nuo-12.3, NADH-ubiquinone oxidoreductase 12 kDa subunit, mitochondrial in Neurospora crassa

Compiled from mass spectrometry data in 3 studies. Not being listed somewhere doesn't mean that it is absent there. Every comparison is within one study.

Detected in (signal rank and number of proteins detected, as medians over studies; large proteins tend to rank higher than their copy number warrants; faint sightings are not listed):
- conidia  #1200 of 3600 (1 study)
- mycelium  #1400 of 3600 (1 study)
- cultured cells  #1500 of 3200 (2 studies, 1400 to 1500)